**Aspergillus fumigatus AFUA_3G09990 – Uncharacterized protein**

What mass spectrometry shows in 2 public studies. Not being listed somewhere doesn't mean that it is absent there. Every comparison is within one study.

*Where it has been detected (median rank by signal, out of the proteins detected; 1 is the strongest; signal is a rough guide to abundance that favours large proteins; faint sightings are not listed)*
mycelium: #820 of 1300 (1 study)

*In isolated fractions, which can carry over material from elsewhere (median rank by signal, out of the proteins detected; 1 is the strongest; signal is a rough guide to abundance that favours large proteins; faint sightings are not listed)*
conidia, cell surface: #70 of 230 (1 study)

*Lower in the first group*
swollen conidia (4 h) vs resting conidia — conidia of Aspergillus fumigatus, surface proteins released by trypsin shaving — quantified only in A. fumigatus resting (n=3)